retm (Protein real-time) in Drosophila melanogaster [Q9VMD6]

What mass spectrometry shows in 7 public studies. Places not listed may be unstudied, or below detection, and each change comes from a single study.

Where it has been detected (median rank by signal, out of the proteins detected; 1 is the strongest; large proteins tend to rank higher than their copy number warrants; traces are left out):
• head — no. 2200 of 5300 (3 studies, 1800 to 2500)
• prepupa — no. 3700 of 6900 (1 study)

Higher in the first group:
• POLγ exonuclease-deficient mtDNA mutator vs tamas wild-type control [fat body of third instar Drosophila melanogaster larvae]: 6.8x (n=4)
• POLγ exonuclease-deficient mtDNA mutator vs tamas wild-type control [whole third instar Drosophila melanogaster larvae]: 1.8x (n=4)

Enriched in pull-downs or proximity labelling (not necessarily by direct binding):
• detour:GFP pull-down vs GFP alone [anti-GFP pull-downs from Drosophila S2 cells vs anti-GFP pull-downs from Drosophila S2 cells expressing GFP]: quantified only in detour:GFP (n=3)
• MIM-Emerald pull-down vs yw control pull-down [anti-GFP pull-downs from salivary glands of third instar Drosophila melanogaster larvae]: 4x (n=4)